# TMX2 (Thioredoxin domain-containing protein), Gallus gallus [A0A1L1RNA9]

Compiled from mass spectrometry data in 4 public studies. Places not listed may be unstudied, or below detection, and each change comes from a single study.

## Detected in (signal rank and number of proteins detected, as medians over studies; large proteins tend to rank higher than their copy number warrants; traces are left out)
chondrogenic micromass culture — #2400 of 5900 (1 study)
DT40 cells — #2200 of 4100 (1 study)
brain — #3100 of 6300 (1 study)

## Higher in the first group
day 15 vs day 1 of chondrogenic culture [chondrogenic micromass cultures from chicken embryonic limb bud chondroprogenitor cells]: 1.5x (n=3)
day 6 vs day 1 of chondrogenic culture [chondrogenic micromass cultures from chicken embryonic limb bud chondroprogenitor cells]: 1.7x (n=3)

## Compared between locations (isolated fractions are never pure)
migrasomes (collagen) vs cell body [Gallus gallus embryo cells]: 4.3x higher (n=3)